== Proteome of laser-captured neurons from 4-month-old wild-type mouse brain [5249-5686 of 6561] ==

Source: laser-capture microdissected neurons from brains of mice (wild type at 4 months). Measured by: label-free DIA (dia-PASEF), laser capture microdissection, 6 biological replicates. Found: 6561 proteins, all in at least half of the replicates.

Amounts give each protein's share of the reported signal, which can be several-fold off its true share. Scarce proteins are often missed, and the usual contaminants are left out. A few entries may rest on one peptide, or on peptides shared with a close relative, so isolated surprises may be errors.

Rcbtb1: 29 ppm, found in 4 of 6; Bbs9: 29 ppm; Alpl: 29 ppm, found in 5 of 6; Nfkbib: 29 ppm; Ascc3: 29 ppm; Gfus: 29 ppm; Timm10b: 29 ppm; Dnah11: 29 ppm; Fat3: 29 ppm; Plg: 29 ppm, found in 3 of 6; Ddx18: 29 ppm; Rbsn: 29 ppm.
Dipk2a: 29 ppm; Lig3: 29 ppm; Gtpbp3: 29 ppm, found in 5 of 6; Sorcs1: 29 ppm; Apeh: 29 ppm; Bysl: 29 ppm; Ubxn2b: 29 ppm; Tgfbrap1: 29 ppm; Akt2: 29 ppm; Ptpn3: 29 ppm; Usp48: 29 ppm; Cep41: 29 ppm.
Col12a1: 29 ppm, found in 3 of 6; Aup1: 29 ppm; Mycbp2: 29 ppm; Mad2l1: 29 ppm, found in 4 of 6; Morf4l1: 29 ppm; Ptprg: 29 ppm; Lgmn: 29 ppm; Tln1: 29 ppm; Homer2: 29 ppm; Decr2: 29 ppm, found in 5 of 6; Zfyve9: 29 ppm; Asb3: 29 ppm, found in 3 of 6.
Prcc: 29 ppm, found in 4 of 6; Atg2b: 29 ppm, found in 4 of 6; Uba7: 29 ppm, found in 4 of 6; C4b: 29 ppm, found in 4 of 6; Pcdha4/Pcdha7: 29 ppm; Plin4: 29 ppm; Pde4dip: 29 ppm, found in 5 of 6; Ttc4: 28 ppm, found in 4 of 6; Smyd3: 28 ppm; Zeb2: 28 ppm; Cnbp: 28 ppm; Foxp1: 28 ppm.
Tmem266: 28 ppm, found in 4 of 6; Frmpd3: 28 ppm; Tmem87b: 28 ppm; Nasp: 28 ppm, found in 3 of 6; 5031439G07Rik: 28 ppm, found in 5 of 6; Scyl3: 28 ppm; Zc3hc1: 28 ppm; Lmo4: 28 ppm; Paqr4: 28 ppm, found in 5 of 6; Znf385a: 28 ppm, found in 5 of 6; Cracd: 28 ppm, found in 5 of 6; Gatad2a: 28 ppm.
Edem3: 28 ppm, found in 5 of 6; Fam131a: 28 ppm; Cnot10: 28 ppm; Mest: 28 ppm; Ttbk1: 28 ppm; Trrap: 28 ppm; Nckap1l: 28 ppm; Toe1: 28 ppm; Slitrk2: 28 ppm; C2cd2: 28 ppm, found in 5 of 6; Cox7a1: 28 ppm; Zmynd8: 28 ppm.
Kat7: 28 ppm, found in 5 of 6; Zdhhc5: 28 ppm; Pigg: 28 ppm; Clpb: 28 ppm; Dcc: 28 ppm; Pcid2: 28 ppm; Agrn: 28 ppm; Pin1: 28 ppm; Plxnc1: 28 ppm; Med17: 28 ppm; Mrps18a: 28 ppm, found in 5 of 6; Zmpste24: 28 ppm.
Prkab2: 28 ppm; Nosip: 28 ppm; Epb41l4b: 28 ppm; Dpy19l3: 28 ppm, found in 5 of 6; Dennd5a: 28 ppm; Mpped1: 28 ppm, found in 5 of 6; IntS13: 28 ppm; Acbd5: 28 ppm; Prr36: 28 ppm; Tenm4: 28 ppm; Ctcf: 28 ppm, found in 3 of 6; Gfm2: 28 ppm.
Fahd2a: 28 ppm; Daglb: 28 ppm; Spats2: 28 ppm; Qrich1: 28 ppm; Dcaf1: 28 ppm; Slc30a5: 28 ppm; Arhgef18: 28 ppm; Senp3: 28 ppm; Ankrd13a: 28 ppm; Tph2: 28 ppm, found in 5 of 6; Urgcp: 28 ppm, found in 5 of 6; Wipf2: 28 ppm.
Chd8: 28 ppm; Usp24: 27 ppm; Ift81: 27 ppm, found in 5 of 6; Enc1: 27 ppm; Noct: 27 ppm; Chtop: 27 ppm; Fntb: 27 ppm; Ubqln4: 27 ppm; App: 27 ppm, found in 4 of 6; Bptf: 27 ppm; Slc29a1: 27 ppm, found in 5 of 6; Tmem41a: 27 ppm, found in 5 of 6.
Gm20441: 27 ppm; Dop1a: 27 ppm; Psme4: 27 ppm; Tbc1d19: 27 ppm; Taf9: 27 ppm; Fbxl3: 27 ppm, found in 5 of 6; Pcsk2: 27 ppm, found in 5 of 6; Mrpl57: 27 ppm; Speg: 27 ppm, found in 5 of 6; Fbxo7: 27 ppm; Xpnpep3: 27 ppm; Nubpl: 27 ppm.
Tdrd3: 27 ppm; Hscb: 27 ppm; Mpv17l: 27 ppm, found in 5 of 6; Ngly1: 27 ppm; Robo2: 27 ppm; Bcl2: 27 ppm, found in 5 of 6; Rcn1: 27 ppm; Pepd: 27 ppm; Stk4: 27 ppm; Mto1: 27 ppm; Gorasp1: 27 ppm; Mgrn1: 27 ppm.
Txndc9: 27 ppm; Utrn: 27 ppm; Zmat4: 27 ppm, found in 5 of 6; Akap9: 27 ppm; Samd10: 27 ppm; Ap4s1: 27 ppm; Rps6ka3: 27 ppm; Neurl4: 27 ppm, found in 5 of 6; Enpp4: 27 ppm; Slc12a4: 27 ppm, found in 4 of 6; Tnrc6b: 27 ppm; Ptpru: 27 ppm, found in 5 of 6.
Timmdc1: 27 ppm; Plin3: 27 ppm; Ext2: 27 ppm, found in 5 of 6; Rgs10: 27 ppm; Dock11: 27 ppm, found in 3 of 6; Tmem106b: 27 ppm, found in 5 of 6; Atrx: 27 ppm; Pld1: 27 ppm; Ciao1: 27 ppm; Gpr89: 27 ppm; Eif1ax: 27 ppm, found in 5 of 6; Sephs2: 27 ppm.
Gtf3c3: 27 ppm, found in 5 of 6; Lrp11: 27 ppm, found in 3 of 6; Hcn3: 27 ppm; Med16: 27 ppm; Fam210a: 27 ppm, found in 4 of 6; Pdlim1: 27 ppm, found in 3 of 6; Cnot2: 27 ppm; Med4: 27 ppm; Yrdc: 27 ppm, found in 3 of 6; Ddrgk1: 27 ppm; Snx18: 27 ppm, found in 5 of 6; Gag-Pol polyprotein (G4V4Z1): 27 ppm, found in 5 of 6.
Usp35: 27 ppm; Guf1: 27 ppm; Flrt3: 27 ppm, found in 5 of 6; Dffa: 27 ppm; Snx25: 27 ppm; Exosc4: 27 ppm; Lig4: 26 ppm; Dock1: 26 ppm; Grb10: 26 ppm; Dennd5b: 26 ppm; Nrp1: 26 ppm; Paxbp1: 26 ppm.
Abl2: 26 ppm; Atg2a: 26 ppm; Dcaf11: 26 ppm; Ift140: 26 ppm, found in 4 of 6; Zftraf1: 26 ppm; Rint1: 26 ppm; Pi4kb: 26 ppm; Kct2: 26 ppm, found in 5 of 6; Uap1l1: 26 ppm, found in 4 of 6; Ptp4a1: 26 ppm; Ints3: 26 ppm; Med24: 26 ppm.
Cyp2s1: 26 ppm; Klhl36: 26 ppm, found in 5 of 6; Tmem59: 26 ppm; Rrp12: 26 ppm; Cat: 26 ppm; Otud4: 26 ppm; Ube2a: 26 ppm, found in 5 of 6; Fcsk: 26 ppm; Pds5b: 26 ppm; Frmpd4: 26 ppm; St3gal2: 26 ppm, found in 3 of 6; Sohlh1: 26 ppm, found in 3 of 6.
Pald1: 26 ppm, found in 4 of 6; Grik5: 26 ppm; Mrps6: 26 ppm; Neo1: 26 ppm; Bltp2: 26 ppm; Cert1: 26 ppm; Pon1: 26 ppm, found in 4 of 6; Nrip3: 26 ppm; Hk2: 26 ppm, found in 5 of 6; Nufip2: 26 ppm; Thumpd3: 26 ppm; Rasa2: 26 ppm, found in 5 of 6.
Nelfb: 26 ppm; Stn1: 26 ppm, found in 5 of 6; Nhsl2: 26 ppm; Foxred1: 26 ppm; Krit1: 26 ppm; Ap5z1: 26 ppm; Alad: 26 ppm; Tmem131l: 26 ppm, found in 3 of 6; Kit: 26 ppm; Ddx41: 26 ppm; Mrpl47: 26 ppm; Ppat: 26 ppm.
Pcsk1n: 26 ppm; Cnpy3: 26 ppm, found in 4 of 6; Phax: 26 ppm; Grip2: 26 ppm, found in 5 of 6; Rwdd2a: 26 ppm, found in 5 of 6; Bola3: 26 ppm, found in 5 of 6; Plbd2: 26 ppm, found in 5 of 6; Gtf2f1: 26 ppm; Alg9: 26 ppm, found in 5 of 6; Cdc27: 26 ppm, found in 5 of 6; Oxnad1: 26 ppm; Polr3f: 26 ppm, found in 5 of 6.
Dbh: 26 ppm, found in 5 of 6; Kif3b: 26 ppm; B3galnt1: 26 ppm; Ranbp10: 26 ppm; Snx32: 26 ppm; Degs1: 26 ppm, found in 3 of 6; Trmt1l: 26 ppm; Rc3h2: 26 ppm; Gtdc1: 26 ppm; Efcab14: 25 ppm; Inpp5b: 25 ppm; Pcdhb19: 25 ppm, found in 4 of 6.
Rfc2: 25 ppm, found in 5 of 6; Cfb: 25 ppm, found in 4 of 6; Smndc1: 25 ppm, found in 3 of 6; Rps6ka5: 25 ppm; Ralgapa2: 25 ppm; Slc7a1: 25 ppm, found in 5 of 6; Hivep2: 25 ppm, found in 5 of 6; Terf2: 25 ppm; Higd1a: 25 ppm, found in 5 of 6; Bmpr1a: 25 ppm, found in 5 of 6; Trim35: 25 ppm; Elp4: 25 ppm.
Dph5: 25 ppm; Gemin8: 25 ppm; Gyg1: 25 ppm; Snrpc: 25 ppm; Bbs5: 25 ppm; Ryr1: 25 ppm, found in 5 of 6; Bckdk: 25 ppm; Bpgm: 25 ppm; Fam210b: 25 ppm; Rundc1: 25 ppm; Dnajc27: 25 ppm; Saal1: 25 ppm.
Mgat5: 25 ppm; Pals1: 25 ppm, found in 5 of 6; Chrnb2: 25 ppm, found in 5 of 6; Msl2: 25 ppm, found in 5 of 6; Serinc3: 25 ppm, found in 4 of 6; Slc25a14: 25 ppm; Hmgcr: 25 ppm, found in 5 of 6; Cpeb4: 25 ppm; Cic: 25 ppm; Tmem25: 25 ppm, found in 4 of 6; Polr2g: 25 ppm; Elfn1: 25 ppm.
Nanp: 25 ppm; Hapln3: 25 ppm; Smg9: 25 ppm; Baz1b: 25 ppm; Osbpl7: 25 ppm; Lima1: 25 ppm, found in 5 of 6; Usp34: 25 ppm; Vldlr: 25 ppm, found in 5 of 6; Slc11a2: 25 ppm, found in 4 of 6; Nr1d1/Nr1d2: 25 ppm, found in 3 of 6; Morc3: 25 ppm, found in 4 of 6; Itih2: 25 ppm, found in 5 of 6.
Ashwin (Q922M7): 25 ppm, found in 5 of 6; Rbck1: 25 ppm; Gskip: 25 ppm, found in 3 of 6; Gps2: 25 ppm; Prmt9: 25 ppm, found in 5 of 6; Cwc27: 25 ppm, found in 5 of 6; Rcl1: 25 ppm, found in 5 of 6; Chn2: 25 ppm; Lyrm1: 25 ppm, found in 3 of 6; Nap1l5: 25 ppm; Fmc1: 25 ppm; Ankrd50: 25 ppm.
Naga: 25 ppm, found in 5 of 6; Pold1: 25 ppm; Borcs7: 24 ppm; Fbxw11: 24 ppm; Lss: 24 ppm; Ppp1r2: 24 ppm, found in 5 of 6; Usp13: 24 ppm; Terf2ip: 24 ppm; Fads2: 24 ppm; Ppp1r10: 24 ppm; Pdcd11: 24 ppm; Sord: 24 ppm.
Ncoa2: 24 ppm; Decr1: 24 ppm, found in 5 of 6; Tlk2: 24 ppm; Osbpl3: 24 ppm; Ilvbl: 24 ppm; Fcho1: 24 ppm, found in 4 of 6; Prrc2b: 24 ppm; Stpg3: 24 ppm, found in 4 of 6; customer Human IgG1 heavy chain sequence (Tag-154): 24 ppm, found in 4 of 6; Gprasp2: 24 ppm; Nt5e: 24 ppm, found in 4 of 6; Esyt2: 24 ppm.
Ints9: 24 ppm; Ppip5k2: 24 ppm, found in 4 of 6; Chrna4: 24 ppm, found in 5 of 6; Wdr59: 24 ppm; Arhgef6: 24 ppm; Eml6: 24 ppm, found in 4 of 6; Eml5: 24 ppm; Gas2l1: 24 ppm; Btbd10: 24 ppm; Gls2: 24 ppm; Dnajc28: 24 ppm; Pkig: 24 ppm, found in 5 of 6.
Myo9a: 24 ppm; Anxa1: 24 ppm, found in 3 of 6; Zfyve27: 24 ppm; Mphosph10: 24 ppm, found in 4 of 6; Dock10: 24 ppm, found in 5 of 6; Aloxe3: 24 ppm, found in 4 of 6; Tdg: 24 ppm, found in 3 of 6; Xkr4: 24 ppm; Abcc5: 24 ppm; Fbxl17: 24 ppm; Abcb6: 24 ppm; Cxadr: 24 ppm, found in 5 of 6.
Scap: 24 ppm, found in 4 of 6; Drap1: 24 ppm; Galt: 24 ppm, found in 4 of 6; Gab1: 24 ppm, found in 4 of 6; Plekha1: 24 ppm, found in 3 of 6; Apex1: 24 ppm, found in 5 of 6; Thnsl2: 24 ppm; Wwp1: 24 ppm, found in 5 of 6; Tmem245: 24 ppm; Cebpz: 24 ppm, found in 5 of 6; Cdh9: 24 ppm; Spred2: 24 ppm, found in 3 of 6.
Ophn1: 24 ppm; Ptprk: 24 ppm, found in 5 of 6; Hsd17b7: 24 ppm; Ppm1k: 24 ppm, found in 3 of 6; Fig4: 24 ppm; Ppp4c: 24 ppm; Gspt2: 24 ppm; Camk1g: 24 ppm; Gng10: 24 ppm, found in 4 of 6; Rpap1: 24 ppm; Ighm: 24 ppm, found in 5 of 6; Clybl: 24 ppm.
Mepce: 24 ppm; Taf6l: 24 ppm; Polr3b: 24 ppm; Tmem143: 23 ppm; Scrg1: 23 ppm, found in 5 of 6; Rtf2: 23 ppm, found in 4 of 6; Pcdh17: 23 ppm, found in 5 of 6; Opalin: 23 ppm, found in 4 of 6; Prkab1: 23 ppm; Taf5l: 23 ppm, found in 4 of 6; Akap12: 23 ppm; Edc3: 23 ppm.
Adcy6: 23 ppm; Pop1: 23 ppm, found in 3 of 6; Palmd: 23 ppm; Mospd2: 23 ppm, found in 5 of 6; Ehhadh: 23 ppm; Peak1: 23 ppm, found in 5 of 6; TCAIM: 23 ppm, found in 5 of 6; Lyst: 23 ppm; Tmem260: 23 ppm, found in 5 of 6; Med12: 23 ppm; Txlna: 23 ppm, found in 5 of 6; Snx16: 23 ppm.
Phlpp2: 23 ppm; Bcam: 23 ppm, found in 5 of 6; A2m: 23 ppm, found in 4 of 6; Eef1akmt2: 23 ppm; Pcdhac2: 23 ppm; Arf2: 23 ppm; Tnfaip1/Kctd13/Kctd10: 23 ppm, found in 5 of 6; Imp3: 23 ppm; Ptgs1: 23 ppm, found in 5 of 6; Cd2ap: 23 ppm; Sap130: 23 ppm; Plxnd1: 23 ppm.
Lmo7: 23 ppm; Tmem175: 23 ppm, found in 4 of 6; Hdgfl2: 23 ppm, found in 4 of 6; Ppp6r1: 23 ppm; Ubr1: 23 ppm; Myo1e: 23 ppm, found in 3 of 6.